Tubulin alpha-4A chain (Tuba4a) in Rattus norvegicus

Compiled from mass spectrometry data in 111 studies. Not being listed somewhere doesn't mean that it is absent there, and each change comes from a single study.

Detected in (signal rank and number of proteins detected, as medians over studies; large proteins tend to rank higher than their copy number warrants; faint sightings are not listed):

medial prefrontal cortex — #2 of 4500 (1 study)
spinal cord — #25 of 5500 (4 studies, 3 to 40)
testis — #19 of 3100 (3 studies, 12 to 860)
cerebellum molecular layer — #27 of 5100 (1 study)
lung — #30 of 5100 (3 studies, 17 to 36)
bone marrow mesenchymal stromal cells — #37 of 7300 (1 study)
cerebellar white matter — #32 of 4900 (1 study)
submandibular gland — #36 of 4700 (1 study)
trigeminal ganglion — #43 of 4800 (1 study)
spleen — #46 of 2600 (1 study)
NR8383 cells — #71 of 6000 (1 study)
brain — #54 of 3300 (8 studies, middle half 11 to 130)
cerebral cortex — #61 of 3900 (1 study)
left atrium — #74 of 5600 (1 study)
right atrium — #79 of 5700 (1 study)
hippocampus — #83 of 4400 (9 studies, middle half 10 to 180)
medial amygdala — #85 of 4500 (1 study)
neocortex — #74 of 3300 (1 study)
left ventricle — #100 of 5400 (1 study)
spinal dorsal horn — #57 of 1700 (1 study)
lateral septum — #86 of 3800 (1 study)
skin — #43 of 780 (1 study)
kidney — #120 of 5100 (5 studies, 29 to 420)
heart ventricle — #77 of 2100 (1 study)
blood — #64 of 1400 (1 study)
skeletal muscle — #110 of 2600 (2 studies, 77 to 150)
frontal cortex — #180 of 5800 (2 studies, 1 to 360)
atrial cardiomyocytes — #180 of 4400 (1 study)
plantaris muscle — #91 of 1100 (1 study)
right ventricle — #150 of 3200 (2 studies, 79 to 230)
heart left ventricle — #160 of 3300 (5 studies, 130 to 960)
nucleus accumbens — #280 of 5900 (2 studies, 62 to 510)
heart — #170 of 2100 (14 studies, middle half 130 to 250)
gastrocnemius muscle — #79 of 400 (1 study)
liver microtissues — #130 of 880 (1 study)
prostate — #300 of 3900 (1 study)
INS-1E cells — #430 of 6300 (2 studies, 11 to 840)
tibialis anterior muscle — #140 of 640 (1 study)
visual cortex — #270 of 1900 (1 study)
PC12 cells — #370 of 3600 (3 studies, 17 to 1000)
retina — #160 of 520 (2 studies, 130 to 200)
cardiomyocytes — #430 of 3500 (4 studies, 110 to 770)
primary hepatocytes — #340 of 2200 (1 study)
cultured neuronal cells — #670 of 6300 (1 study)
kidney tubules — #680 of 5900 (1 study)
cortical neurons — #540 of 3300 (2 studies, 130 to 960)
neurointermediate lobe of pituitary — #840 of 7400 (2 studies, 420 to 1200)
liver — #560 of 3300 (11 studies, middle half 340 to 640)
ependymal cells — #340 of 1100 (1 study)
urine — #490 of 1900 (1 study)
INS-1 832/13 cells — #820 of 3200 (1 study)
cerebrospinal fluid — #540 of 990 (1 study)
cochlea — #800 of 2000 (1 study)
INS-1 cells — #1300 of 5000 (1 study)
astrocytes — #1100 of 3700 (1 study)
glomerulus — #1500 of 6200 (1 study)
cardiac fibroblasts — #1100 of 2800 (1 study)
bronchoalveolar lavage fluid — #730 of 1100 (1 study)
colon — #1100 of 1800 (1 study)
RCS cells — #1800 of 3400 (1 study)
primitive heart tube — #2600 of 7100 (1 study)
heart primordium — #2700 of 7200 (1 study)

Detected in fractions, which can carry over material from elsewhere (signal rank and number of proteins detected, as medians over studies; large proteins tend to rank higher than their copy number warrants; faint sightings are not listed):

INS-1E cells, cytoplasm — #12 of 6800 (1 study)
INS-1E cells, nucleus — #17 of 9300 (1 study)
INS-1E cells, membranes — #37 of 9300 (1 study)
liver, microsomes — #58 of 5400 (1 study)
striatum, membranes — #65 of 2400 (1 study)
brain, synaptic vesicles — #220 of 2300 (2 studies, 120 to 310)
heart, mitochondria — #130 of 790 (1 study)
frontal cortex, synaptosomes — #450 of 6700 (1 study)
BxPC-3 cells, extracellular vesicles (Homo sapiens with Rattus norvegicus) — #200 of 960 (1 study)
prefrontal cortex, synaptosomes — #320 of 1800 (1 study)
hippocampus, synaptoneurosomes — #820 of 3800 (1 study)

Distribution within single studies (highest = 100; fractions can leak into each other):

brain 100, testis 24, lung 20, spleen 16, down to liver 7
testis 100, lung 69, kidney 56, skeletal muscle 39
brain 100, kidney 18, liver 10, testis 7
fractions of INS-1E cells: cytoplasm 100, nucleus 51, whole 34, membranes 11

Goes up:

ATG5 knockout vs wild type [rat PC12 cells (total cell lysate)]: 1.6× (n=3)

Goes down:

bile acid diet (1% w/w, 10 days) vs control diet [colonic epithelial cells isolated from male Wistar Munich rats]: 1.3× (n=5)
Tbx18 transduction vs GFP transduction [neonatal rat ventricular myocytes in culture]: 1.5× (n=5)

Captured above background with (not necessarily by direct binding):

Flag-TSC22D1 pull-down vs Flag vector control, both at 20 mM glucose [anti-FLAG pull-downs from rat INS-1E cells transfected with Flag-TSC22D1 or empty Flag vector]: 15× (n=3)
Tent5a wild-type pull-down vs uninduced control pull-down [anti-HA pull-downs from rat INS-1E cells]: quantified only in Tent5a WT (n=4)
catalytically inactive Tent5a M1 pull-down vs uninduced control pull-down [anti-HA pull-downs from rat INS-1E cells]: quantified only in Tent5a M1 (n=4)

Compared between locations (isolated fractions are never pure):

synaptic vesicle fraction vs synaptosome fraction [Rattus norvegicus brain]: 6.5× lower (n=3)
brain vs liver [Rattus norvegicus]: 10× higher (n=3)
cardiac fibroblasts vs cardiomyocytes [Rattus norvegicus]: 3.7× lower (n=3)
cytoplasm vs total lysate [Rattus norvegicus INS-1E cells]: 2.3× higher (n=3)
membrane fraction vs total lysate [Rattus norvegicus INS-1E cells]: 3.4× lower (n=3)
kidney vs liver [Rattus norvegicus]: 1.7× higher (n=3)
tubules vs glomeruli, after ex vivo perifusion [Rattus norvegicus]: 4.4× higher (n=3)
liver vs brain [Rattus norvegicus]: 14× lower (n=8, technical repeats)
right atrium vs right ventricle [heart tissue of rats]: 1.5× lower (n=3)
testis vs kidney [Rattus norvegicus]: 1.8× higher (n=4)